# Arabidopsis thaliana At3g15090 (AT3g15090/K15M2_24)

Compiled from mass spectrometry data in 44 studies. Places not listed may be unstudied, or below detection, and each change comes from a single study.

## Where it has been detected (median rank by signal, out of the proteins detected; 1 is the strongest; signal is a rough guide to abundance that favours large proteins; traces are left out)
  root | no. 650 of 5700 (6 studies, 400 to 1700)
  seed | no. 590 of 4600 (2 studies, 550 to 620)
  shoot | no. 1300 of 6000 (3 studies, 880 to 2100)
  cell suspension culture | no. 1200 of 4800 (1 study)
  dry seed | no. 1000 of 2800 (1 study)
  mature pollen | no. 1400 of 3700 (1 study)
  leaf epidermis | no. 1400 of 3700 (1 study)
  cultured cells | no. 1300 of 3500 (3 studies, 1200 to 1500)
  rosette | no. 2000 of 4600 (2 studies, 1900 to 2000)
  seedling | no. 1800 of 3900 (14 studies, middle half 1600 to 2100)
  leaf | no. 1600 of 3100 (6 studies, 1400 to 1800)
  leaf epidermis (Arabidopsis thaliana with Fusarium graminearum) | no. 1900 of 3600 (1 study)
  whole plant | no. 2400 of 4600 (5 studies, 1500 to 2600)

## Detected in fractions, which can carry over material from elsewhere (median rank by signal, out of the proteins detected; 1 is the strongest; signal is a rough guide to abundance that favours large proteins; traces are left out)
  pollen, mitochondria | no. 200 of 880 (1 study)
  cell suspension culture, soluble fraction | no. 900 of 6000 (1 study)
  seed, monosomes | no. 1200 of 6300 (1 study)
  seed, polysomes | no. 1100 of 5300 (1 study)

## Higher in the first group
  imbibed (48 h) vs after-ripened seeds, monosomal fraction, in seeds of Arabidopsis thaliana accession Cvi-0: 1.9x (n=3)
  Cvi-0 vs Col-0, imbibed seeds, monosomal fraction, in seeds of Arabidopsis thaliana accession Cvi-0 vs seeds of Arabidopsis thaliana accession Col-0: 2.5x (n=3)
  Cvi-0 vs Col-0, imbibed seeds, polysomal fraction, in seeds of Arabidopsis thaliana accession Cvi-0 vs seeds of Arabidopsis thaliana accession Col-0: 2.1x (n=3)
  var1-1 mutant vs wild type, under cold stress at 12 °C, in whole Arabidopsis thaliana plants: 3.1x (n=3)
  light-grown vs dark-grown, in Arabidopsis thaliana cell suspension cultures: 2.2x (n=4)
  carbon starvation vs control with carbon, in Arabidopsis thaliana Col-0 plants: 1.6x (n=4)
  nitrogen starvation vs control with nitrogen, in Arabidopsis thaliana Col-0 plants: 1.7x (n=4)
  nitrogen starvation vs control with nitrogen, in atg5 knockout, in Arabidopsis thaliana plants: 1.6x (n=4)
  nitrogen starvation vs control with nitrogen, in atg7 knockout, in Arabidopsis thaliana plants: 2.3x (n=4)
  nitrogen starvation vs control with nitrogen, in atg8 nine-gene mutant, in Arabidopsis thaliana plants: 2.5x (n=4)

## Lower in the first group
  48 h vs 26 h after imbibition, in seeds of Arabidopsis thaliana Col-0: 1.7x (n=3)

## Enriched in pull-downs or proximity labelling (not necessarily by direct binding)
  IMTACT affinity-purified vs crude mitochondrial fraction, flower buds, in mitochondria from flower buds of Arabidopsis thaliana expressing the IMTACT construct: 2.5x (n=4)
  SPL-GFP anti-GFP pull-down vs input, in anti-GFP pull-downs from nuclear extracts of induced inflorescences of Arabidopsis thaliana pSPL:SPL-GFP pAP1:AP1-GR ap1 cal plants at 9 days after induction vs nuclear extracts of induced inflorescences of Arabidopsis thaliana pSPL:SPL-GFP pAP1:AP1-GR ap1 cal plants at 9 days after induction: 8.3x (n=4)